ZNF324 (Zinc finger protein 324A), Homo sapiens

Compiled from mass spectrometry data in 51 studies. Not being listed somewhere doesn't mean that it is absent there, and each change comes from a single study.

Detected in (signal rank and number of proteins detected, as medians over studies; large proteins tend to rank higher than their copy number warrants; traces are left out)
  vertebra  #170 of 5700 (1 study)
  skull  #180 of 5100 (1 study)
  endothelial colony forming cells  #260 of 8300 (1 study)
  pelvis  #210 of 5400 (1 study)
  skull bone marrow  #190 of 4300 (1 study)
  pelvis bone marrow  #240 of 5500 (1 study)
  H441 cells  #330 of 7600 (1 study)
  vertebra bone marrow  #290 of 5400 (1 study)
  Merkel cell carcinoma xenograft tumor (Homo sapiens with Mus musculus)  #440 of 11000 (1 study)
  EBC-1 cells  #640 of 7100 (1 study)
  HCT-15 cells  #850 of 5400 (1 study)
  prostate cancer cells  #1500 of 9600 (1 study)
  head and neck squamous cell carcinoma tumor  #1900 of 9200 (1 study)
  HEK293 cells  #2100 of 7300 (10 studies, middle half 760 to 2600)
  iPSC-derived cardiomyocytes  #3300 of 11000 (1 study)
  KM12 cells  #2800 of 6700 (1 study)
  Huh7 cells  #3300 of 8500 (2 studies, 340 to 6300)
  SW480 cells  #3800 of 6900 (1 study)
  U2OS cells  #4600 of 9300 (2 studies, 3800 to 5400)
  HEK293T cells  #3800 of 6300 (3 studies, 1600 to 6800)
  Ramos cells  #4000 of 6800 (1 study)
  D283 Med cells  #4800 of 9600 (1 study)
  KM12SM cells  #4300 of 6700 (1 study)
  K562 cells  #4700 of 7900 (2 studies, 4300 to 5100)
  HMC3 cells  #4800 of 8200 (1 study)
  HMy2.C1R cells  #4800 of 7700 (1 study)
  U937 cells  #5100 of 7300 (1 study)
  T-REx-293 cells  #6000 of 8900 (1 study)
  LS180 cells  #7300 of 11000 (1 study)

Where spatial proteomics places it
  nucleus  NCI-H1975 cells, NCI-H727 cells, iNeurons

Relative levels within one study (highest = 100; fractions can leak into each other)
  HCC1419 cells 100, BT-20 cells 85, HCC1143 cells 79, MCF7 cells 78, down to MDA-MB-157 cells 46

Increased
  human HEK293T cells; MG132 vs DMSO in cysteine-free medium: 2.1× (n=4)
  human HEK293T cells; MLN4924 vs DMSO in cysteine-free medium: 1.7× (n=4)
  human induced pluripotent stem cells differentiated into keratinocytes in culture; passage 0 vs day 17 of differentiation: 2.9× (n=5)
  human KOLF2.1J iPSCs differentiated into neurons in culture; day 7 of neuronal differentiation vs undifferentiated iPSCs: 2.7× (n=5)
  human KOLF2.1J iPSCs differentiated into neurons in culture; day 10 of neuronal differentiation vs undifferentiated iPSCs: 2.1× (n=5)
  human Ff-I01 iPSCs differentiated into hepatocyte-like cells in 2D culture; day 7 of differentiation vs day 0 iPSCs: 2.3× (n=3)
  human LNCaP cells; compound T (48 h) vs DMSO: 11× (n=3)
  human OPM2 multiple myeloma cells; 3 nM carfilzomib (16 h) vs DMSO: 1.3× (n=3)
  human U251 glioblastoma cells under continuous temozolomide treatment; temozolomide for 6 days vs untreated: 1.6× (n=5)

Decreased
  NP-40-insoluble fraction of human IMR90 lung fibroblasts; replicative senescent vs proliferative, both ATP-supplemented: 1.8× (n=4)
  human KM-12 colorectal cancer cells; 100 nM CG-428 (2 h) vs DMSO: 1.5× (n=3)
  human PSN1 pancreatic cancer cells; JNJ-64619178 plus indisulam (96 h) vs DMSO: 1.7× (n=8)

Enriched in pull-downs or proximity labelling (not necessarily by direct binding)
  anti-FLAG pull-downs from human HEK293T cells; FLAG-SCRIB pull-down vs control pull-down: quantified only in SCRIB bait (n=9)

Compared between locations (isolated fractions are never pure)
  Homo sapiens CD4+ T cells; nucleus vs cytosol, resting cells: 2× higher (n=3)
  Homo sapiens; PC3 vs 22RV1 cells, both vehicle controls in full medium: 1.6× lower (n=2)

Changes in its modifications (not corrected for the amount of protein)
  S129 phosphorylation (O75467): human NCI-H358 lung cancer cells; MRTX1257 (24 h) vs DMSO: 1.4× higher (n=4)